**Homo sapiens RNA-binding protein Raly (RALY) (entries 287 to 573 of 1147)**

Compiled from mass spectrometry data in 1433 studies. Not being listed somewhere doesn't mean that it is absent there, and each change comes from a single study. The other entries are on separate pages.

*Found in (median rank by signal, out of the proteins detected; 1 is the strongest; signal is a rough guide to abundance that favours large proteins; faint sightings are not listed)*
• monocyte-derived mature dendritic cells (Homo sapiens with Human alphaherpesvirus 1); rank 500 of 3900 (1 study)
• lung endothelial cells; rank 740 of 8500 (1 study)
• BT-549 cells; rank 610 of 5900 (4 studies, 300 to 920)
• SK-N-SH cells (Homo sapiens with West Nile virus); rank 450 of 3200 (1 study)
• nasal mucosa; rank 510 of 4000 (1 study)
• U937 cells; rank 610 of 5800 (5 studies, 360 to 1200)
• PNT1A cells; rank 590 of 5300 (1 study)
• NCI-H838 cells; rank 450 of 3100 (1 study)
• OCI-AML2 cells; rank 630 of 6100 (1 study)
• induced pluripotent stem cells; rank 680 of 7000 (20 studies, middle half 500 to 970)
• LN-229 cells; rank 440 of 2900 (1 study)
• SNU-387 cells; rank 650 of 6300 (2 studies, 430 to 860)
• brain endothelial cells; rank 750 of 8500 (1 study)
• HPAF-II cells; rank 420 of 2700 (3 studies, 330 to 490)
• SIG-M5 cells; rank 620 of 5800 (1 study)
• HAP1 cells; rank 690 of 7000 (12 studies, middle half 600 to 810)
• frontal lobe; rank 450 of 3000 (1 study)
• ovarian tumor; rank 710 of 7300 (3 studies, 250 to 1100)
• monocyte-derived mature dendritic cells; rank 520 of 3900 (1 study)
• T cells; rank 510 of 3700 (7 studies, 310 to 2100)
• MIA PaCa-2 cells; rank 580 of 4900 (11 studies, middle half 470 to 860)
• osteoblasts; rank 700 of 7100 (1 study)
• glioma stem cells; rank 700 of 7000 (3 studies, 220 to 3100)
• MOLT-16 cells; rank 480 of 3400 (1 study)
• A431/CCKBR cells; rank 500 of 3500 (1 study)
• NALM-6 cells; rank 760 of 8100 (1 study)
• pancreatic duct-like organoids; rank 600 of 5200 (2 studies, 360 to 840)
• mature monocyte-derived dendritic cells (Homo sapiens with human herpesvirus 2); rank 520 of 3800 (1 study)
• liver endothelial cells; rank 780 of 8400 (1 study)
• urothelial tumor cells; rank 520 of 3700 (1 study)
• honeycomb cyst airway; rank 500 of 3500 (1 study)
• MDA-MB-231 cells; rank 550 of 4200 (39 studies, middle half 470 to 790)
• kidney endothelial cells; rank 780 of 8500 (1 study)
• H1975 cells; rank 470 of 3000 (1 study)
• JSQ-3 cells; rank 490 of 3300 (1 study)
• AsPC-1 cells; rank 540 of 4000 (3 studies, 290 to 830)
• UT-7 cells; rank 660 of 5900 (1 study)
• fibroblasts; rank 650 of 5700 (6 studies, 380 to 1300)
• Hep3B2.1-7 cells; rank 700 of 6600 (1 study)
• medial ganglionic eminence; rank 240 of 760 (1 study)
• pelvis; rank 640 of 5400 (1 study)
• memory T cells; rank 650 of 5500 (1 study)
• RMG-1 cells; rank 440 of 2500 (1 study)
• tonsil; rank 620 of 5000 (1 study)
• SK-MEL-239 cells; rank 600 of 4700 (1 study)
• IMR-90 cells; rank 750 of 7500 (1 study)
• B cells; rank 470 of 2900 (3 studies, 300 to 720)
• hematopoietic stem cells; rank 520 of 3500 (1 study)
• urothelial tumoroids; rank 540 of 3800 (1 study)
• lung airway cells; rank 340 of 1500 (1 study)
• N/TERT keratinocytes; rank 600 of 4700 (1 study)
• H1688 cells; rank 410 of 2200 (1 study)
• SCaBER cells; rank 650 of 5400 (1 study)
• DLD-1 cells; rank 550 of 3800 (9 studies, middle half 500 to 660)
• oral squamous cell carcinoma tissue; rank 360 of 1700 (1 study)
• Mono-Mac-6 cells; rank 690 of 6000 (1 study)
• lateral ganglionic eminence; rank 250 of 770 (1 study)
• skull; rank 580 of 4200 (2 studies, 420 to 740)
• THP-1 macrophages; rank 610 of 4800 (9 studies, middle half 480 to 670)
• astrocytes (Homo sapiens with Severe acute respiratory syndrome coronavirus 2); rank 670 of 5600 (1 study)
• cardiac endothelial cells; rank 820 of 8400 (1 study)
• LOUCY cells; rank 540 of 3600 (1 study)
• glomeruli; rank 560 of 3800 (2 studies, 500 to 620)
• jejunal enterocytes; rank 710 of 6200 (1 study)
• neural stem cells; rank 820 of 8400 (2 studies, 380 to 1300)
• transplanted colon organoids; rank 620 of 4700 (1 study)
• Panc-1 cells; rank 680 of 5600 (8 studies, middle half 590 to 790)
• lung tumor; rank 620 of 4700 (5 studies, 550 to 1500)
• cerebellar cortex; rank 260 of 790 (1 study)
• monocyte-derived mature dendritic cells (Homo sapiens with Human alphaherpesvirus 2); rank 560 of 3900 (1 study)
• NCI-H1975 cells; rank 500 of 3000 (1 study)
• 22Rv1 cells; rank 650 of 5100 (9 studies, middle half 480 to 800)
• MM6 cells; rank 700 of 5900 (1 study)
• HaCaT cells; rank 440 of 2300 (8 studies, middle half 370 to 500)
• SK-HEP-1 cells; rank 550 of 3600 (1 study)
• HEK293 cells; rank 680 of 5500 (48 studies, middle half 500 to 900)
• NCH82 cells; rank 470 of 2600 (1 study)
• head and neck squamous cell carcinoma tumor; rank 880 of 9200 (1 study)
• DKFZ-BT66 cells; rank 700 of 5700 (1 study)
• PLB-985 cells; rank 710 of 5900 (1 study)
• MelJuSo cells; rank 650 of 5000 (2 studies, 620 to 690)
• SET-2 cells; rank 710 of 5900 (1 study)
• induced regulatory T cells; rank 540 of 3500 (1 study)
• HFF-1 cells; rank 630 of 4700 (4 studies, 570 to 1000)
• blood outgrowth endothelial cells; rank 840 of 8300 (1 study)
• iPSC-derived neuronal cells; rank 810 of 7600 (1 study)
• HFFF-TERT fibroblasts (Homo sapiens with Vaccinia virus); rank 770 of 6900 (2 studies, 620 to 930)
• melanoma; rank 790 of 7300 (3 studies, 380 to 3500)
• 293T cells; rank 680 of 5400 (2 studies, 330 to 1000)
• cortical neurons; rank 430 of 2200 (1 study)
• HEK293 Flp-In cells; rank 860 of 8400 (1 study)
• A549 cells (Homo sapiens with Influenza A virus); rank 790 of 7100 (4 studies, 370 to 870)
• KM12C cells; rank 770 of 6800 (1 study)
• LN-18 cells; rank 440 of 2300 (1 study)
• NIH:OVCAR-3 cells; rank 660 of 4900 (1 study)
• jejunal enteroids; rank 770 of 6700 (1 study)
• H4 cells; rank 680 of 5100 (1 study)
• HFFF-TERT fibroblasts; rank 780 of 6900 (2 studies, 630 to 940)
• pericytes; rank 760 of 6500 (1 study)
• amniotic fluid cells; rank 490 of 2700 (1 study)
• colon; rank 570 of 3600 (8 studies, middle half 530 to 810)
• A431 cells; rank 630 of 4400 (3 studies, 260 to 1000)
• cancer cell lines; rank 820 of 7300 (1 study)
• carotid atherosclerotic plaque; rank 640 of 4400 (1 study)
• OCI-AML5 cells; rank 740 of 5900 (1 study)
• U251 cells; rank 710 of 5400 (3 studies, 590 to 990)
• LPS141 cells; rank 790 of 6600 (1 study)
• SUIT-2 cells; rank 460 of 2300 (2 studies, 400 to 520)
• jejunal mucosa; rank 780 of 6400 (1 study)
• colon goblet cells; rank 800 of 6800 (1 study)
• HMC3 cells; rank 870 of 8100 (2 studies, 660 to 1100)
• breast tumor; rank 550 of 3200 (9 studies, middle half 350 to 600)
• prostate cancer organoids; rank 820 of 7100 (1 study)
• striatum; rank 280 of 840 (1 study)
• C1R cells; rank 460 of 2200 (1 study)
• lentoid bodies; rank 920 of 8700 (1 study)
• OE33 cells; rank 660 of 4600 (2 studies, 540 to 790)
• prostate; rank 490 of 2500 (4 studies, 290 to 1600)
• BEAS-2B cells; rank 490 of 2500 (3 studies, 460 to 660)
• SK-N-SH cells (Homo sapiens with Severe acute respiratory syndrome coronavirus 2); rank 670 of 4600 (1 study)
• distal colon; rank 390 of 1600 (1 study)
• ECRF24 cells; rank 570 of 3300 (1 study)
• MO3.13 cells; rank 420 of 1800 (4 studies, 69 to 910)
• neutrophils; rank 550 of 3100 (4 studies, 430 to 1200)
• umbilical vein endothelial cells; rank 630 of 4100 (6 studies, 580 to 830)
• bronchial epithelial cells; rank 600 of 3700 (3 studies, 400 to 1200)
• A549 cells; rank 780 of 6200 (28 studies, middle half 650 to 1100)
• HFF-1 cells (Homo sapiens with Human betaherpesvirus 5); rank 710 of 5100 (1 study)
• A375 cells; rank 760 of 5800 (15 studies, middle half 600 to 1000)
• MDA-MB-415 cells; rank 630 of 4000 (1 study)
• CD8+ T cells; rank 480 of 2400 (4 studies, 390 to 850)
• craniopharyngioma; rank 600 of 3600 (1 study)
• exocrine pancreas; rank 760 of 5800 (2 studies, 520 to 1000)
• blood neutrophils; rank 590 of 3500 (10 studies, middle half 540 to 720)
• differentiated SH-SY5Y cells; rank 370 of 1300 (1 study)
• GP2d cells; rank 790 of 6200 (1 study)
• SW480 and SW620 cells; rank 610 of 3700 (1 study)
• cortical organoids; rank 700 of 4800 (5 studies, 370 to 880)
• iPSC-derived neural stem cells; rank 390 of 1500 (1 study)
• A673 cells; rank 780 of 5900 (2 studies, 590 to 970)
• BJ-5ta cells; rank 810 of 6400 (1 study)
• monocyte-derived dendritic cells; rank 470 of 2100 (1 study)
• T24 cells; rank 550 of 3000 (3 studies, 320 to 710)
• C-28/I2 cells; rank 630 of 3800 (1 study)
• skin-derived mast cells; rank 650 of 4100 (1 study)
• iPSC-derived macrophages; rank 690 of 4500 (4 studies, 540 to 1500)
• HT-1080 cells; rank 730 of 5000 (5 studies, 430 to 1000)
• iPSC-derived cardiomyocytes; rank 700 of 4600 (8 studies, middle half 540 to 790)
• oral squamous cell carcinoma; rank 690 of 4600 (1 study)
• THP-1 cells (Homo sapiens with Semliki Forest virus); rank 720 of 4900 (1 study)
• MOLM-13 cells; rank 720 of 4800 (4 studies, 260 to 1100)
• naive T cells; rank 760 of 5400 (1 study)
• Hs 766T cells; rank 510 of 2400 (2 studies, 490 to 530)
• stem cell-derived islets; rank 720 of 4700 (1 study)
• ovarian clear cell carcinoma cells; rank 820 of 6100 (1 study)
• adipose tissue mast cells; rank 570 of 3000 (1 study)
• colorectal tumor; rank 670 of 4000 (5 studies, 400 to 1400)
• HFFF2 cells; rank 860 of 6700 (1 study)
• LUHMES cells; rank 730 of 4700 (2 studies, 630 to 830)
• skin mast cells; rank 570 of 2900 (1 study)
• MKN cells; rank 500 of 2200 (1 study)
• HCT116 cells; rank 780 of 5400 (32 studies, middle half 680 to 1100)
• TEX cells; rank 880 of 6800 (1 study)
• esophagus; rank 730 of 4600 (4 studies, 410 to 810)
• dorsal subventricular zone; rank 300 of 770 (1 study)
• KBM-7 cells; rank 940 of 7500 (1 study)
• epithelium overlying fibroblastic foci; rank 540 of 2500 (1 study)
• PEER cells; rank 630 of 3400 (1 study)
• proximal colon; rank 430 of 1600 (1 study)
• monocyte-derived macrophages; rank 680 of 3900 (10 studies, middle half 620 to 840)
• imBMEP-A cells; rank 640 of 3500 (1 study)
• HCCLM3 cells; rank 840 of 5800 (1 study)
• OCI-AML3 cells; rank 780 of 5100 (2 studies, 670 to 890)
• air-liquid interface bronchial epithelial cultures (Homo sapiens with Rhinovirus C); rank 480 of 1900 (1 study)
• retina; rank 700 of 4100 (2 studies, 660 to 740)
• SW48 cells; rank 640 of 3400 (1 study)
• MKL-1 cells (Homo sapiens with Merkel cell polyomavirus); rank 690 of 3900 (1 study)
• PC-3 cells; rank 840 of 5800 (10 studies, middle half 670 to 1000)
• iPSC-derived retinal pigment epithelium; rank 960 of 7600 (1 study)
• 1BR3-hTERT cells; rank 950 of 7400 (1 study)
• A1847 cells; rank 740 of 4400 (1 study)
• Purkinje cells; rank 650 of 3400 (1 study)
• A-498 cells; rank 820 of 5300 (2 studies, 810 to 820)
• breast; rank 700 of 3900 (4 studies, 320 to 1800)
• SW1990 cells; rank 940 of 7000 (1 study)
• A549-ACE2 cells; rank 840 of 5700 (3 studies, 510 to 1100)
• activated CD4+ T cells; rank 660 of 3400 (1 study)
• PL45 cells; rank 560 of 2500 (1 study)
• WPMY-1 cells; rank 620 of 3100 (1 study)
• HCC38 cells; rank 350 of 960 (1 study)
• cerebellar white matter; rank 340 of 890 (1 study)
• HEK293T cells; rank 830 of 5500 (42 studies, middle half 620 to 1700)
• lung alveoli; rank 460 of 1700 (1 study)
• A549-ACE2 cells (Homo sapiens with Severe acute respiratory syndrome-related coronavirus); rank 850 of 5700 (1 study)
• exocrine pancreas parenchyma; rank 560 of 2500 (1 study)
• pancreatic tumor; rank 810 of 5100 (4 studies, 400 to 1200)
• WM-266-4 cells; rank 570 of 2500 (1 study)
• Caki-2 cells; rank 520 of 2100 (2 studies, 520 to 530)
• lung; rank 610 of 2900 (10 studies, middle half 490 to 730)
• tumor pericytes; rank 860 of 5600 (1 study)
• iPSC-derived microglia; rank 790 of 4800 (4 studies, 410 to 1300)
• SCC61 cells; rank 660 of 3300 (1 study)
• MCF7 cells; rank 750 of 4200 (31 studies, middle half 580 to 920)
• astrocytes; rank 730 of 4000 (3 studies, 610 to 980)
• A549-ACE2 cells (Homo sapiens with Severe acute respiratory syndrome coronavirus 2); rank 870 of 5700 (3 studies, 500 to 1200)
• NCI-H292 cells; rank 890 of 6000 (1 study)
• hepatic stellate cells; rank 920 of 6400 (1 study)
• HepaRG cells; rank 540 of 2200 (1 study)
• testis; rank 720 of 3900 (2 studies, 520 to 920)
• organotypic epidermis; rank 950 of 6700 (1 study)
• SK-N-BE(2) cells; rank 940 of 6600 (2 studies, 360 to 1500)
• iPSC-derived midbrain dopaminergic neurons; rank 960 of 6800 (2 studies, 360 to 1600)
• HPDE cells; rank 580 of 2500 (1 study)
• CaOV3 cells; rank 820 of 5000 (1 study)
• MEL202 R625G-DEG cells; rank 1000 of 7900 (1 study)
• LS174T cells; rank 800 of 4700 (2 studies, 710 to 890)
• hTERT RPE-1 cells; rank 990 of 7100 (3 studies, 710 to 1500)
• HBEC3-KT cells; rank 800 of 4600 (1 study)
• fibroblasts (Homo sapiens with human cytomegalovirus); rank 960 of 6600 (1 study)
• RERF-LC-KJ cells; rank 670 of 3300 (1 study)
• cardiac microtissue; rank 680 of 3300 (1 study)
• NB1 cells; rank 1100 of 8300 (2 studies, 760 to 1400)
• neural retina; rank 340 of 810 (1 study)
• adipose-derived stem cells; rank 660 of 3100 (1 study)
• AC16 cells; rank 960 of 6500 (2 studies, 310 to 1600)
• terminal ileum; rank 460 of 1500 (1 study)
• WI-38 cells; rank 600 of 2500 (1 study)
• fibroblasts (Homo sapiens with Human betaherpesvirus 5); rank 990 of 6900 (1 study)
• cervical squamous cell carcinoma cells; rank 950 of 6300 (1 study)
• NCI-H1650 cells; rank 690 of 3300 (1 study)
• intestinal epithelial cell monolayers; rank 890 of 5500 (1 study)
• SUM159PT cells; rank 890 of 5600 (6 studies, 360 to 1600)
• pericytes (Homo sapiens with Human immunodeficiency virus 1 with Severe acute respiratory syndrome coronavirus 2); rank 970 of 6500 (1 study)
• Capan-2 cells; rank 590 of 2400 (3 studies, 500 to 610)
• low-density neutrophils; rank 690 of 3200 (1 study)
• EBC-1 cells; rank 850 of 5000 (2 studies, 510 to 1200)
• brain microvascular endothelial cells; rank 840 of 4900 (5 studies, 560 to 900)
• aortic smooth muscle cells; rank 880 of 5300 (1 study)
• BT40 cells; rank 830 of 4600 (1 study)
• endothelial cells; rank 630 of 2700 (2 studies, 330 to 920)
• HPAC cells; rank 600 of 2400 (3 studies, 430 to 920)
• OVCAR-8 cells; rank 950 of 6000 (3 studies, 510 to 1300)
• CFPAC-1 cells; rank 570 of 2200 (2 studies)
• LNCaP-abl cells; rank 530 of 1900 (1 study)
• skin fibroblasts; rank 780 of 4100 (7 studies, 350 to 1500)
• coronary artery endothelial cells; rank 770 of 3900 (4 studies, 370 to 1100)
• ACH-3P cells; rank 630 of 2600 (1 study)
• interventricular septum; rank 910 of 5400 (1 study)
• CHLA-266 cells; rank 650 of 2700 (1 study)
• articular chondrocytes; rank 1100 of 7200 (1 study)
• 2102Ep cells; rank 700 of 3200 (1 study)
• HFE cells; rank 510 of 1700 (1 study)
• 3D bone model; rank 720 of 3300 (1 study)
• A549 cells (Homo sapiens with Human adenovirus C serotype 5); rank 940 of 5600 (1 study)
• enteroids; rank 1000 of 6300 (1 study)
• pancreatic stroma; rank 560 of 2000 (1 study)
• placental villi (Homo sapiens with Zika virus); rank 710 of 3200 (1 study)
• pericytes (Homo sapiens with Severe acute respiratory syndrome coronavirus 2); rank 1000 of 6500 (1 study)
• tumor-associated macrophages; rank 860 of 4700 (2 studies, 440 to 1300)
• A549 cells (Homo sapiens with Severe acute respiratory syndrome coronavirus 2); rank 810 of 4100 (4 studies, 560 to 1100)
• pancreatic cancer cell lines; rank 750 of 3500 (1 study)
• fibroblasts (Homo sapiens with Murine respirovirus); rank 1100 of 7300 (1 study)
• DKFZ-BT40 cells; rank 960 of 5600 (1 study)
• limbal epithelial stem cells; rank 820 of 4100 (1 study)
• U-87 MG cells; rank 700 of 3000 (3 studies, 370 to 980)
• mesenchymal stem cells; rank 890 of 4800 (4 studies, 590 to 1200)
• intestinal organoid monolayers (Homo sapiens with microbial community); rank 1000 of 6300 (1 study)
• HPNE cells; rank 900 of 4900 (1 study)
• skull bone marrow; rank 850 of 4300 (1 study)
• olfactory neuroepithelial cells; rank 700 of 2900 (1 study)
• RPTEC/TERT1 cells; rank 740 of 3300 (2 studies, 670 to 820)
• pancreatic β-like cell spheroids; rank 630 of 2400 (1 study)
• Huh1 cells; rank 990 of 5900 (2 studies, 580 to 1400)
• HEL cells; rank 960 of 5500 (1 study)
• MDA-MB-468 cells; rank 970 of 5600 (5 studies, 610 to 1200)
• iPSC-derived skeletal muscle cells; rank 440 of 1200 (1 study)
• MUTZ-3 cells; rank 840 of 4200 (1 study)
• small airway; rank 670 of 2600 (1 study)
• SQ20B cells; rank 740 of 3200 (1 study)
• iPSC-derived cardiomyocyte differentiation culture; rank 860 of 4400 (1 study)
• pheochromocytoma cells; rank 790 of 3600 (1 study)
• bone marrow mesenchymal progenitor cells; rank 770 of 3500 (1 study)
• SK-BR-3 cells; rank 980 of 5600 (3 studies, 290 to 1300)
• pancreatic ductal adenocarcinoma cells; rank 500 of 1400 (1 study)
• bone marrow mesenchymal stem cells; rank 980 of 5500 (2 studies, 610 to 1400)
• MEG-01 cells; rank 1100 of 7300 (2 studies, 1000 to 1200)
• placental villi; rank 760 of 3200 (1 study)